== 5'-AMP-activated protein kinase subunit beta-2 (PRKAB2) in Homo sapiens ==

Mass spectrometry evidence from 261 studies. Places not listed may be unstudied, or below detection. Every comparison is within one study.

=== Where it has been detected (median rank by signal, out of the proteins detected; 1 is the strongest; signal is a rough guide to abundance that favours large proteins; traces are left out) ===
type 2 skeletal muscle fibers; rank 510 of 1900 (1 study)
soleus muscle; rank 1300 of 4700 (2 studies, 760 to 1800)
type 1 skeletal muscle fibers; rank 820 of 1900 (1 study)
heart left ventricle; rank 1600 of 5500 (3 studies, 1100 to 2000)
left ventricle; rank 1500 of 5000 (5 studies, 750 to 1700)
skeletal muscle; rank 1000 of 2300 (14 studies, middle half 860 to 1300)
hepatocytes; rank 1400 of 4300 (6 studies, 490 to 2000)
skeletal muscle fibers; rank 1100 of 2200 (5 studies, 360 to 1300)
left atrium; rank 1800 of 5300 (1 study)
right ventricle myocardium; rank 1300 of 2600 (1 study)
muscle-tendon tissue; rank 1400 of 3000 (1 study)
right atrium; rank 1800 of 5200 (2 studies, 1800 to 1900)
liver; rank 1800 of 4800 (17 studies, middle half 1600 to 2200)
interventricular septum; rank 1900 of 5400 (1 study)
hepatocyte spheroids; rank 1500 of 3400 (2 studies, 1200 to 1900)
right atrial appendage; rank 1800 of 3900 (1 study)
myocardium; rank 1500 of 2800 (1 study)
primary hepatocytes; rank 2100 of 5400 (2 studies, 1800 to 2400)
cardiac organoids; rank 2100 of 5200 (2 studies, 1700 to 2500)
BJ fibroblasts; rank 1400 of 2500 (1 study)
cultured adipocytes; rank 2300 of 6000 (1 study)
bone marrow mesenchymal stromal cells; rank 2300 of 5800 (1 study)
premotor cortex; rank 1800 of 3700 (1 study)
SCaBER cells; rank 2200 of 5400 (1 study)
HFFF-TERT fibroblasts (Homo sapiens with Human betaherpesvirus 5); rank 2700 of 7800 (1 study)
cortical organoids; rank 2400 of 6100 (1 study)
adrenal gland; rank 2500 of 6300 (1 study)
IMR-90 cells; rank 2800 of 7500 (1 study)
metastatic pancreatic ductal adenocarcinoma tumor; rank 2700 of 7000 (1 study)
left ventricle myocardium; rank 1700 of 2700 (1 study)
synovial fibroblasts; rank 2600 of 6000 (1 study)
stem cell-derived cardiomyocyte aggregates; rank 2100 of 4000 (1 study)
dermal fibroblasts; rank 2600 of 5800 (4 studies, 1400 to 3900)
liver spheroids; rank 2700 of 5900 (1 study)
coronary artery smooth muscle cells; rank 2200 of 3800 (1 study)
lentoid bodies; rank 3300 of 8700 (1 study)
SaOS-2 cells; rank 3000 of 7000 (1 study)
temporal cortex; rank 2500 of 4800 (2 studies, 2300 to 2800)
HFFF-TERT fibroblasts (Homo sapiens with human cytomegalovirus); rank 2800 of 5800 (1 study)
skeletal muscle myotubes; rank 2100 of 3300 (1 study)
urothelial cells; rank 3200 of 7500 (1 study)
urothelial cells (Homo sapiens with BK polyomavirus); rank 3200 of 7500 (1 study)
white matter; rank 3100 of 6900 (1 study)
Purkinje cells; rank 2200 of 3400 (1 study)
heart; rank 2500 of 4300 (2 studies, 2400 to 2600)
NCI-H1568 cells; rank 3200 of 7200 (1 study)
cerebral cortex; rank 2800 of 5500 (2 studies, 2700 to 2900)
platelets; rank 2100 of 3100 (1 study)
HFFF2 cells; rank 3100 of 6700 (1 study)
DU145 cells; rank 3000 of 6000 (1 study)
peripheral blood mononuclear cells; rank 3200 of 6600 (1 study)
hippocampus; rank 2600 of 4100 (1 study)
femoral artery; rank 2400 of 3600 (1 study)
organotypic epidermis; rank 3300 of 6700 (1 study)
hESC-derived organoids; rank 3400 of 7200 (1 study)
keratinocytes; rank 2900 of 4900 (1 study)
osteoblasts; rank 3500 of 7100 (1 study)
articular chondrocytes; rank 3600 of 7200 (1 study)
iPSC-derived endothelial cells; rank 3500 of 6700 (1 study)
BT40 cells; rank 2900 of 4600 (1 study)
iPSC-derived cardiomyocytes; rank 3400 of 6200 (5 studies, 1500 to 5500)
skin fibroblasts; rank 3700 of 7300 (2 studies, 2700 to 4600)
MRC-5 cells; rank 3400 of 5900 (1 study)
placenta barrier model; rank 3700 of 7000 (1 study)
Caco-2 cells; rank 3400 of 6000 (2 studies, 3200 to 3700)
renal proximal tubular epithelial cells (Homo sapiens with BK polyomavirus); rank 3800 of 7500 (1 study)
A375 cells; rank 3700 of 6800 (3 studies, 3200 to 4900)
GSC456 glioblastoma stem cells; rank 3800 of 7000 (1 study)
bronchial epithelial cells; rank 3300 of 5500 (1 study)
prostate cancer organoids; rank 3800 of 7100 (1 study)
bone marrow mesenchymal stem cells; rank 3800 of 7100 (1 study)
renal proximal tubular epithelial cells; rank 3900 of 7500 (1 study)
MRC-5 cells (Homo sapiens with Simian adenovirus Y25 with Severe acute respiratory syndrome coronavirus 2); rank 3500 of 5900 (1 study)
T47D cells; rank 3800 of 6900 (1 study)
HFFF2 cells (Homo sapiens with Human betaherpesvirus 5); rank 3800 of 6800 (1 study)
intestinal organoid monolayers (Homo sapiens with microbial community); rank 3700 of 6300 (1 study)
prefrontal cortex; rank 4300 of 8500 (1 study)
Huh7 xenograft tumor (Homo sapiens with Mus musculus); rank 3100 of 4400 (1 study)
bronchial epithelial cells (Homo sapiens with Severe acute respiratory syndrome coronavirus 2); rank 3400 of 5400 (1 study)
iPSC-derived astrocytes; rank 3600 of 6000 (2 studies, 2600 to 4600)
bronchial epithelial cells (Homo sapiens with Severe acute respiratory syndrome-related coronavirus); rank 3400 of 5400 (1 study)
HPAC cells; rank 3700 of 6100 (1 study)
LNCaP AI cells; rank 3900 of 6700 (1 study)
HFFF-TERT fibroblasts; rank 4000 of 6900 (2 studies, 3100 to 4800)
NB1 cells; rank 4400 of 8300 (2 studies, 3700 to 5100)
osteosarcoma cells; rank 4100 of 7100 (1 study)
kidney tubular epithelial cells; rank 4700 of 9200 (1 study)
iPSC-derived neurons; rank 4000 of 6800 (2 studies, 3700 to 4300)
jejunal mucosa; rank 3900 of 6400 (1 study)
choroid plexus organoids; rank 3900 of 6300 (1 study)
HFFF-TERT fibroblasts (Homo sapiens with Vaccinia virus); rank 4100 of 6900 (2 studies, 3200 to 5000)
NCI-H1975 cells; rank 4400 of 7900 (1 study)
mesangial cells; rank 4100 of 6800 (1 study)
HUVEC; rank 4000 of 6500 (1 study)
NCI-H2030 cells; rank 4000 of 6500 (2 studies, 2700 to 5400)
synovial membrane; rank 4200 of 7000 (1 study)
fibroblasts (Homo sapiens with human cytomegalovirus); rank 4100 of 6600 (1 study)
MDA-MB-231 cells; rank 4300 of 7000 (3 studies, 4200 to 5800)
Huh7 cells; rank 5100 of 9800 (3 studies, 4800 to 5500)
giant cell tumor of bone cells; rank 4300 of 7000 (1 study)
SH-SY5Y cells; rank 5000 of 9400 (2 studies, 4300 to 5600)
anterior lens capsule; rank 3800 of 5500 (1 study)
U2OS cells; rank 4400 of 7400 (9 studies, middle half 3000 to 5000)
HepG2 cells; rank 4700 of 8200 (7 studies, 1000 to 5500)
jejunal enterocytes; rank 4100 of 6200 (1 study)
Ewing sarcoma cells; rank 4500 of 7300 (1 study)
GAMG cells; rank 4300 of 6600 (1 study)
BT-549 cells; rank 4500 of 7200 (2 studies, 4300 to 4700)
A-498 cells; rank 4600 of 7400 (1 study)
HEK293 cells; rank 4800 of 8200 (10 studies, middle half 4000 to 5200)
brain; rank 4300 of 6300 (1 study)
SW1990 cells; rank 4500 of 7000 (1 study)
HCT116 cells; rank 5100 of 8800 (4 studies, 2200 to 6000)
LNCaP cells; rank 5100 of 8800 (1 study)
A549 cells; rank 4600 of 7400 (2 studies, 4500 to 4800)
LS180 cells; rank 5600 of 11000 (1 study)
LM2 cells; rank 4600 of 7100 (1 study)
TIG-3 cells; rank 4400 of 6700 (1 study)
embryonic stem cells; rank 5000 of 8400 (2 studies)
SK-MEL-28 cells; rank 5700 of 11000 (1 study)
iPSC-derived retinal pigment epithelium; rank 4700 of 7600 (1 study)
D283 Med cells; rank 5400 of 9600 (1 study)
ARPE-19 cells; rank 5000 of 8300 (1 study)
hepatic stellate cells; rank 4400 of 6400 (1 study)
glioma stem cells; rank 4700 of 7000 (1 study)
fibroblasts; rank 4700 of 7000 (2 studies, 4300 to 5000)
exocrine pancreas; rank 4600 of 6700 (1 study)
iPSC-derived cardiac cells; rank 4700 of 6800 (1 study)
embryoid bodies; rank 5600 of 9500 (1 study)
HaCaT cells; rank 5500 of 9000 (2 studies, 5100 to 5800)
lung; rank 5400 of 8800 (3 studies, 3100 to 5800)
colorectal tumor; rank 5800 of 10000 (1 study)
trophectoderm-like cells; rank 5400 of 8600 (1 study)
PC-3 cells; rank 5100 of 7600 (3 studies, 4000 to 5200)
ovarian tumor; rank 5500 of 8900 (1 study)
HEK293T cells; rank 5500 of 8600 (5 studies, 4600 to 6400)
HMC3 cells; rank 5300 of 8200 (1 study)
OV81.2 cells; rank 5000 of 7200 (1 study)
fibroblasts (Homo sapiens with Murine respirovirus); rank 5100 of 7300 (1 study)
prostate cancer cells; rank 5800 of 9600 (1 study)
SK-MEL-147 cells; rank 5300 of 8000 (1 study)
leukemic stem/progenitor cells; rank 5300 of 7800 (1 study)
MCF7 cells; rank 5400 of 8000 (5 studies, 3700 to 5800)
1321N1 cells; rank 6300 of 11000 (1 study)
induced pluripotent stem cells; rank 5400 of 8000 (5 studies, 5200 to 5700)
mobilized peripheral blood CD34+ cells; rank 5600 of 8300 (1 study)
SW480 cells; rank 5700 of 8500 (1 study)
MDA-MB-468 cells; rank 6600 of 11000 (1 study)
head and neck squamous cell carcinoma tumor; rank 6100 of 9200 (1 study)
DLD-1 cells; rank 6200 of 9300 (2 studies, 5800 to 6500)

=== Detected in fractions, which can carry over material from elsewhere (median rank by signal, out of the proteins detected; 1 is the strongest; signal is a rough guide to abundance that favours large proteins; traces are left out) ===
Expi293F cells, extracellular vesicles; rank 280 of 2900 (1 study)

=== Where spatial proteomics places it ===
cytosol; HEK293 cells, SGBS preadipocytes
endoplasmic reticulum/sarcoplasmic reticulum; iPSC-CMs

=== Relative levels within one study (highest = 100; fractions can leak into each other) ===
HCC38 cells 100, HCC1143 cells 99, HCC1419 cells 71, T47D cells 69, down to CAL-51 cells 49
HCC1599 cells 100, HCC2157 cells 75, MDA-MB-468 cells 62, SUM185PE cells 61, down to BT-549 cells 49
hepatocytes 100, Kupffer cells 14, hepatic stellate cells 7

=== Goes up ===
bleomycin (60 ug/mL, 72 h) vs DMSO control [human A549 lung adenocarcinoma cells]: 1.7× (n=5)
osteogenic induction for 14 days vs growth medium (day 0), mock control cells [human ASC/TERT1 adipose-derived mesenchymal stem cells carrying an empty vector]: 1.6× (n=3)
osteogenic induction for 14 days vs growth medium (day 0), control shRNA cells [human ASC/TERT1 adipose-derived mesenchymal stem cells carrying a control shRNA vector]: 2.1× (n=3)
SARS-CoV-2 infection (24 h) vs mock [human Calu-3 cells]: 1.4× (n=3)
cortical organoids (IDMA medium) vs undifferentiated iPSCs [10-week cortical organoids differentiated from human induced pluripotent stem cells vs human induced pluripotent stem cells (UCLiOO017-A-1 line)]: 3.9× (n=3)
covalent PIN1 inhibitor CL41 vs DMSO [cultured human cells]: 1.3× (n=2)
doxycycline-induced EWSR1-ERG knockdown vs untreated [human EW-3 Ewing sarcoma cells with doxycycline-inducible EWSR1-ERG shRNA]: 1.6× (n=3)
auxin-induced UPF1 depletion (15 h) vs DMSO [human HCT116 cells with auxin-inducible degron-tagged UPF1]: 1.8× (n=5)
auxin-induced UPF1 depletion (18 h) vs DMSO [human HCT116 cells with auxin-inducible degron-tagged UPF1]: 1.7× (n=5)
auxin-induced UPF1 depletion (24 h) vs DMSO [human HCT116 cells with auxin-inducible degron-tagged UPF1]: 2.4× (n=4)
COX6B1 knockout vs wild type [human HEK293 cells]: 1.6× (n=3)
doxycycline-induced SPG7 E409Q vs uninduced (DMSO) [human HEK cells with inducible His-tagged SPG7]: 1.5× (n=5)
chronic heat stress 39 °C for 4 days vs 37 °C, Hsp90α knockout [human HEK293T cells]: 1.5× (n=3)
chronic heat stress 39 °C for 4 days vs 37 °C, Hsp90β knockout [human HEK293T cells]: 1.8× (n=3)
replicative senescent vs proliferative [NP-40-soluble fraction of human IMR90 lung fibroblasts]: 1.6× (n=4)
Inflachromene (5 days) vs untreated [proliferative early-passage human IMR90 lung fibroblasts]: 1.9× (n=3)
DMAG-17 (3 days) vs untreated [proliferative early-passage human IMR90 lung fibroblasts]: 1.6× (n=3)
serum starvation (0.01% FBS, 1 day) vs complete medium [proliferative early-passage human IMR90 lung fibroblasts]: 1.6× (n=3)
Ngn2-induced neurons (18 days) vs hiPSCs [human hiPSC-derived Ngn2-induced neurons vs human hiPSCs]: 4.4× (n=2)
day 7 of neuronal induction vs undifferentiated iPSCs [human iPSC-derived cells carrying doxycycline-inducible NGN2, cultured feeder-free]: 1.7× (n=3)
day 14 of neuronal induction vs undifferentiated iPSCs [human iPSC-derived cells carrying doxycycline-inducible NGN2, cultured feeder-free]: 2.6× (n=3)
day 60 vs day 5 of maturation, wild type [human iPSC-derived cardiomyocytes]: 12× (n=3)
day 60 vs day 5 of maturation, cTnC D65A mutant [human iPSC-derived cardiomyocytes]: 9.4× (n=3)
iPSC-derived endothelial cells (day 21) vs undifferentiated iPSCs [human iPSC-derived endothelial cells vs human induced pluripotent stem cells]: 2.4× (n=3)
day 17 of differentiation vs day 0 [human induced pluripotent stem cells differentiated into keratinocytes in culture]: 2.2× (n=5)
day 10 of neuronal differentiation vs undifferentiated iPSCs [human KOLF2.1J iPSCs differentiated into neurons in culture]: 2.4× (n=5)
day 14 of neuronal differentiation vs undifferentiated iPSCs [human KOLF2.1J iPSCs differentiated into neurons in culture]: 2.7× (n=5)
day 21 of neuronal differentiation vs undifferentiated iPSCs [human KOLF2.1J iPSCs differentiated into neurons in culture]: 3.5× (n=5)
day 28 of neuronal differentiation vs undifferentiated iPSCs [human KOLF2.1J iPSCs differentiated into neurons in culture]: 3.5× (n=5)
day 4 of differentiation vs day 0 iPSCs [human Ff-I01 iPSCs differentiated into hepatocyte-like cells in 2D culture]: 1.6× (n=2)
day 9 of differentiation vs day 0 iPSCs [human Ff-I01 iPSCs differentiated into hepatocyte-like cells in 2D culture]: 1.8× (n=3)
day 11 of differentiation vs day 0 iPSCs [human Ff-I01 iPSCs differentiated into hepatocyte-like cells in 2D culture]: 2.2× (n=3)
day 13 of differentiation vs day 0 iPSCs [human Ff-I01 iPSCs differentiated into hepatocyte-like cells in 2D culture]: 2× (n=3)
day 21 of differentiation vs day 0 iPSCs [human Ff-I01 iPSCs differentiated into hepatocyte-like cells in 2D culture]: 3.9× (n=3)
apical-out suspension culture vs Matrigel culture, both in differentiation medium for 6 days [human jejunal enteroids derived from adult stem cells]: 4.2× (n=4)
CDS2 knockout vs control sgRNA [human K562 leukemia cells]: 2.1× (n=4)
differentiation day 2 (48 h) vs proliferating myoblasts (day -1) [immortalized human KM155C25 skeletal muscle satellite cells]: 1.4× (n=3)
differentiation day 3 (72 h) vs proliferating myoblasts (day -1) [immortalized human KM155C25 skeletal muscle satellite cells]: 2.1× (n=3)
differentiation day 4 (96 h) vs proliferating myoblasts (day -1) [immortalized human KM155C25 skeletal muscle satellite cells]: 3.5× (n=3)
HFrEF with right ventricular dysfunction vs non-failing donor hearts [left ventricular myocardium of human hearts]: 1.8× (n=10)
hepatocellular carcinoma vs intrahepatic cholangiocarcinoma on normal liver [fresh-frozen tumour tissue from patients with liver or bile duct cancers]: 3.5× (n=6)
long-term estrogen-deprived (LTED) cells in their own estrogen-free medium vs parental cells in normal medium [human MCF7 breast cancer cells]: 1.6× (n=3)
long-term estrogen deprivation vs parental regular medium [human MCF7 breast cancer cells]: 1.6× (n=3)
palbociclib (7 days) vs DMSO, in serum-containing medium [human MDA-MB-231 breast cancer cells]: 1.3× (n=2)
IGF1 supplementation vs none, day 5 of differentiation [primary human myotubes differentiated in culture from skeletal muscle myoblasts in serum-free medium]: 2.2× (n=4)
IGF1 supplementation vs none, day 10 of differentiation [primary human myotubes differentiated in culture from skeletal muscle myoblasts in serum-free medium]: 1.6× (n=4)
day 10 vs day 1 of differentiation, with IGF1 [primary human myotubes differentiated in culture from skeletal muscle myoblasts in serum-free medium]: 3.8× (n=4)
doxycycline-induced CDS2 knockout vs DMSO vehicle [human OMM2.5 uveal melanoma cells expressing Cas9 with a doxycycline-inducible CDS2 sgRNA]: 2× (n=3)
RMC-7977 (168 h) vs DMSO [human PANC-1 pancreatic cancer cells]: 2.1× (n=3)
doxycycline-induced EWSR1-FLI1 knockdown vs untreated [human RD-ES Ewing sarcoma cells with doxycycline-inducible EWSR1-FLI1 shRNA]: 1.5× (n=3)
differentiated vs undifferentiated, wild type [human SH-SY5Y neuroblastoma cells]: 3.6× (n=3)
differentiation for 10 days vs undifferentiated, wild type [human SH-SY5Y neuroblastoma cells]: 3.4× (n=3)
Nutlin-3a (24 h) vs DMSO, in parental cells [human U2OS osteosarcoma cells]: 1.5× (n=10)
CPSF6 knockdown vs non-silencing control, both at 37 °C [human U-2 OS osteosarcoma cells]: 1.8× (n=4)
CPSF6 knockdown vs non-silencing control, both at 39 °C [human U-2 OS osteosarcoma cells]: 1.5× (n=4)
H2O2 (20 min) vs untreated [chromatin fraction of human U2OS cells]: 2.6× (n=4)
H2O2 (60 min) vs untreated [chromatin fraction of human U2OS cells]: 2.2× (n=4)

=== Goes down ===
gemcitabine plus JNK-IN-8 vs gemcitabine alone [human A375 melanoma cells]: quantified only in gemcitabine (n=3)
doxycycline-induced EWSR1-FLI1 knockdown vs untreated [human CHLA-10 Ewing sarcoma cells with doxycycline-inducible EWSR1-FLI1 shRNA]: 1.7× (n=3)
HSV-1 infection 72 h vs 0 h [human gingival fibroblasts cultured in vitro]: 1.6× (n=3)
chronic heat stress 39 °C for 1 day vs 37 °C, wild type [human HEK293T cells]: 1.8× (n=3)
iPSC 201B7 vs parental dermal fibroblasts [human induced pluripotent stem cells 201B7 vs human dermal fibroblasts HDF1388 in culture]: 1.9× (n=3)
lesional psoriasis skin vs healthy control skin [laser-microdissected inner epidermis (excluding stratum corneum) of human skin biopsies]: 2.3× (n=8)
day 3 of neuronal differentiation vs undifferentiated iPSCs [human KOLF2.1J iPSCs differentiated into neurons in culture]: 1.6× (n=5)
hepatocellular carcinoma tumor vs adjacent non-tumor tissue [liver tissue from patients with hepatocellular carcinoma]: 2.9× (n=124)
hepatocellular carcinoma tumor vs matched adjacent non-tumor tissue [liver tissue of hepatocellular carcinoma patients]: 2.5× (n=8)
lymphocyte-rich hepatocellular carcinoma vs adjacent normal tissue [formalin-fixed paraffin-embedded liver tissue from patients with hepatocellular carcinoma]: 1.7× (n=13)
hepatocellular carcinoma tumor vs adjacent non-tumorous liver [immune cell-depleted cell pellets (tumor, hepatocyte and stromal cells) from liver tissue of patients with hepatocellular carcinoma]: 1.9× (n=29)
severe alcohol-related hepatitis vs healthy liver [RIPA-insoluble protein fraction of human liver tissue]: 7.4× (n=11)
A-83-01 vs no inhibitor, both with TGFb [human LX2 hepatic stellate cells]: 1.8× (n=3)
M1 polarization (LPS + IFN-gamma) vs M2 polarization (IL-4 + IL-13) [in vitro polarized macrophages derived from blood monocytes of healthy donors]: quantified only in M2 macrophages (n=3)
olaparib plus abiraterone vs olaparib alone (24 h) [patient-derived organoids from metastatic prostate cancer (line B110L)]: 1.7× (n=2)
10 µM TBBPA vs DMSO (8 days) [in vitro differentiated human SGBS adipocytes]: 2.1× (n=4)
10 µM TCBPA vs DMSO (8 days) [in vitro differentiated human SGBS adipocytes]: 1.8× (n=4)
MPP8 knockout vs non-targeting control [human SK-N-BE2 neuroblastoma cells expressing Cas9]: quantified only in NTC control (n=3)

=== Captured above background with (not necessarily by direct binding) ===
SLC4A4 pull-down vs GFP alone [StrepTactin pull-downs from doxycycline-induced human HEK 293 cells overexpressing a Strep-HA-tagged bait]: quantified only in SLC4A4 (n=2)
N3pSof probe (100 µM) vs DMSO [probe-labelled protein enrichments from human HEK293T cells]: quantified only in N3pSof 100 µM (n=4)
N3pSof probe (200 µM) vs DMSO [probe-labelled protein enrichments from human HEK293T cells]: quantified only in N3pSof 200 µM (n=4)
673A-MA probe pull-down vs DMSO no-probe control [streptavidin pull-downs from human cells with doxycycline-induced NRAS Q61R expression after 14 days of senescence induction]: 5.3× (n=4)

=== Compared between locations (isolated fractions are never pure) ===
density fraction 4 (endo-lysosomal-enriched EVs) vs fraction 1 (plasma membrane-enriched EVs) [extracellular vesicles isolated by density gradient from postmortem brain tissue of individuals with Alzheimer's disease]: 4.5× higher (n=8)
hepatic stellate cells vs hepatocytes [Homo sapiens]: 15× lower (n=3)
liver sinusoidal endothelial cells vs hepatocytes [Homo sapiens]: quantified only in Hepatocytes (n=3)
type 2 vs type 1 fibres, before training [Homo sapiens]: 1.8× higher (n=4)

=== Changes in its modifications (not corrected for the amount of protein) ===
S108 phosphorylation (O43741): hypoxia and glucose deprivation vs normoxia and glucose-replete [human 5637 bladder cancer cells]: 9.6× higher (n=3)
S108 phosphorylation (O43741): CRP-XL (10 µg/ml, 5 min) vs resting [washed blood platelets from healthy adult volunteers]: 1.4× higher (n=5)
S108 phosphorylation (O43741): 10% serum (10 min) vs untreated [human HaCaT cells]: 1.8× higher (n=4)
S108 phosphorylation (O43741): Salmonella infection (30 min) vs uninfected [human HCT116 cells]: 1.9× higher (n=3)
S108 phosphorylation (O43741): Salmonella infection (2 h) vs uninfected [human HCT116 cells]: 1.7× higher (n=3)
S108 phosphorylation (O43741): MRTX1257 (24 h) vs DMSO [human MIA PaCa-2 pancreatic cancer cells]: 1.3× higher (n=4)
S108 phosphorylation (O43741): lapatinib (24 h) vs DMSO [human OE19 oesophageal adenocarcinoma cells]: 1.8× higher (n=3)
S108 phosphorylation (O43741): cisplatin for 24 h vs untreated, V5 control cells [human OVCAR5 ovarian cancer cells]: 2.3× lower (n=4)
S108 phosphorylation (O43741): cisplatin for 24 h vs untreated, V5-CT45 cells [human OVCAR5 ovarian cancer cells]: 3.6× lower (n=4)
S108 phosphorylation (O43741): 2 µM rosiglitazone vs solvent control [differentiated human SGBS adipocytes at day 12]: 5.1× higher (n=4)
S184 phosphorylation (O43741): DYRK1B-SFB overexpression (doxycycline, 36 h) vs DYRK1B control line [human RPE1 epithelial cells]: 1.7× higher (n=2)
S184 phosphorylation (O43741): DYRK1A(WT)-SFB overexpression vs parental [human RPE-1 retinal pigment epithelial cells]: 1.7× higher (n=4)
S184 phosphorylation (O43741): kinase-dead DYRK1A(K188R)-SFB vs wild-type DYRK1A-SFB overexpression [human RPE-1 retinal pigment epithelial cells]: 1.5× lower (n=4)
S204 phosphorylation (O43741): 10% serum (10 min) vs untreated [human HepG2 cells]: 3.8× higher (n=4)
S39 phosphorylation (O43741): advanced heart failure vs non-failing control [left ventricle myocardium of adult humans]: 2× lower (n=8)
S39 phosphorylation (O43741): kinase-dead DYRK1A(K188R)-SFB vs wild-type DYRK1A-SFB overexpression [human RPE-1 retinal pigment epithelial cells]: 1.3× lower (n=4)
S39 phosphorylation (O43741): 4 days vs 0 min of differentiation [human pluripotent stem cells differentiating into cerebral organoids]: 1.5× higher (n=4)
S39 phosphorylation (O43741): 8 days vs 0 min of differentiation [human pluripotent stem cells differentiating into cerebral organoids]: 1.3× higher (n=4)
S39 and/or T40 phosphorylation (O43741): brigatinib (2.5 µM, 24 h) vs untreated [human OVCAR-8 ovarian cancer cells]: 2× lower (n=3)
S39 and/or T40 phosphorylation (O43741): 2 µM rosiglitazone vs solvent control [differentiated human SGBS adipocytes at day 12]: 2.8× higher (n=4)
T40 phosphorylation (O43741): vvDD-IL2 vaccinia virus infection vs mock [human PANC-1 pancreatic carcinoma cells]: 1.3× lower (n=4)
T40 phosphorylation (O43741): MRTX1257 (24 h) vs DMSO [human SW837 colorectal cancer cells]: 1.5× higher (n=4)